**Glycine max LOC100527026 Omega-hydroxypalmitate O-feruloyl transferase [I1K6Q2]**

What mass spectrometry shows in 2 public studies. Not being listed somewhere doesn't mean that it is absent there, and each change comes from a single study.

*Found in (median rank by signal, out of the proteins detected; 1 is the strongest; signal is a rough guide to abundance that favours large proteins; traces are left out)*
- leaf; #1100 of 7200 (1 study)
- root; #3000 of 5500 (1 study)

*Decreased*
- flooding (2 days) vs non-flooded, in wild type [roots including hypocotyl of 4-day-old soybean seedlings, cultivar Enrei]: 6× (n=3)
- flooding (2 days) vs non-flooded, in mutant line [roots including hypocotyl of 4-day-old soybean seedlings, flooding-tolerant mutant line]: 6.2× (n=3)